## LSM4 (Note:Similar to LSM4 U6 snRNA-associated Sm-like protein LSm4 (Bos taurus)), Yarrowia lipolytica

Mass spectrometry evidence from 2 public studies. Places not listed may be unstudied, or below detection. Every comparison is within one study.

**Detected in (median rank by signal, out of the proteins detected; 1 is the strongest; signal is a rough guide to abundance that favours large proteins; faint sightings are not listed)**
• cultured cells; no. 1100 of 4300 (2 studies, 910 to 1200)

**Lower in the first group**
• Yarrowia lipolytica W29 cells in a time-course culture; 29 h vs 8 h: 1.6× (n=2)
• Yarrowia lipolytica W29 cells in a time-course culture; 50 h vs 8 h: 1.8× (n=3)